D-alanyl-D-alanine-carboxypeptidase/endopeptidase AmpH (ampH) in Escherichia coli [P0AD70]

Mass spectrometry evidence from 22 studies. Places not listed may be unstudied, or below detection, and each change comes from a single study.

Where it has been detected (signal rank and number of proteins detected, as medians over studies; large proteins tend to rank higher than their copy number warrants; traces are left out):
  cultured cells	rank 1300 of 2300 (12 studies, middle half 1200 to 1600)
  cultured cells (Escherichia coli with Escherichia virus T7)	rank 1500 of 2700 (1 study)
  biofilm	rank 1600 of 2400 (1 study)

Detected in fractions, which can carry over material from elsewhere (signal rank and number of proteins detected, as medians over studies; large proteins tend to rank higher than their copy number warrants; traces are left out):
  cultured cells, 50S ribosomal subunits	rank 82 of 560 (1 study)
  cultured cells, 50S ribosomal particles	rank 240 of 860 (1 study)

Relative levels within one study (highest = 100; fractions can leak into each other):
  fractions of cultured cells: membrane vesicles 100, membrane vesicles, gradient fraction 2 93, membrane vesicles, gradient fraction 10 92, membrane vesicles, gradient fraction 8 88, down to membrane vesicles, gradient fraction 3 44

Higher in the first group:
  aerobic vs anaerobic growth, wild type, in uropathogenic Escherichia coli CFT073 cells grown in MOPS glucose minimal medium: 1.7x (n=3)
  90 min outgrowth vs stationary phase (0 min), in Escherichia coli K-12 cells growing in LB: 5x (n=2)
  lon E240K suppressor vs rnpA49 parent, both at 40 C, in Escherichia coli K-12 MG1655 cultures: 1.5x (n=2)
  5x rnpA49 amplification vs rnpA49 parent, both at 40 C, in Escherichia coli K-12 MG1655 cultures: 2x (n=2)

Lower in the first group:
  editing-deficient IleRS vs wild-type IleRS, both with clpB deletion and valine added, in Escherichia coli K-12 cells: 1.5x (n=4)
  tolC ybjP double deletion vs wild type, stationary phase, in Escherichia coli BW25113 cells grown in Mueller Hinton broth, stationary phase: 3.3x (n=3)

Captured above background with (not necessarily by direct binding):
  RpoB-SPA pull-down vs untagged K12 mock pull-down, in anti-FLAG pull-downs from Escherichia coli K12 lysate with TEV elution: quantified only in RpoB bait (n=3, technical repeats)
  Resc4 pull-down vs column without bait, in soluble lysate of Escherichia coli on Ni-NTA columns: quantified only in Resc4 bait (n=2)